Fjoh_4809 Glycosyl hydrolase-like 10 domain-containing protein in Flavobacterium johnsoniae

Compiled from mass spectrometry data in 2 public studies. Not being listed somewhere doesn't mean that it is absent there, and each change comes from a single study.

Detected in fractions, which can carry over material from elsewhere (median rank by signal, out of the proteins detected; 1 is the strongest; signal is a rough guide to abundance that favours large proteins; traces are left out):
cultured cells, outer membrane	#77 of 1800 (1 study)
cultured cells, soluble fraction	#450 of 2400 (1 study)
cultured cells, membranes	#520 of 1800 (1 study)